Thalassiosira pseudonana THAPSDRAFT_3054, CobW C-terminal domain-containing protein

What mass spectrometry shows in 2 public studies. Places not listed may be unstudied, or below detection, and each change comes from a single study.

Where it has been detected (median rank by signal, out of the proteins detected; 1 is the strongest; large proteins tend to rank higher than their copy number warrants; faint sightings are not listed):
- cultured cells — rank 2200 of 4200 (2 studies, 310 to 4000)

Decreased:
- Thalassiosira pseudonana CCMP1335 cell cultures grown in pH-stat; high pCO2 low pH vs low pCO2 low pH: 7.4x (n=4)
- Thalassiosira pseudonana CCMP1335 cell cultures grown in pH-stat; high pCO2 low pH vs low pCO2 high pH: 3.1x (n=4)